Title: ATP5MD – Up-regulated during skeletal muscle growth protein 5 in Homo sapiens

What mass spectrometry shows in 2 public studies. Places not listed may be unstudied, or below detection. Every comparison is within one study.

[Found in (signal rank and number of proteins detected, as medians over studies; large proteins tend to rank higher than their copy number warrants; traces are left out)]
HGEK-16 gingival keratinocytes (Homo sapiens with Aggregatibacter actinomycetemcomitans): rank 920 of 3300 (1 study)
HGEK-16 gingival keratinocytes (Homo sapiens with Aggregatibacter aphrophilus with Aggregatibacter actinomycetemcomitans): rank 980 of 3300 (1 study)
HGEK-16 gingival keratinocytes (Homo sapiens with Aggregatibacter aphrophilus): rank 1000 of 3300 (1 study)
HGEK-16 gingival keratinocytes: rank 1100 of 3100 (1 study)
NALM-6 cells: rank 5400 of 8100 (1 study)
K562 cells: rank 5400 of 8100 (1 study)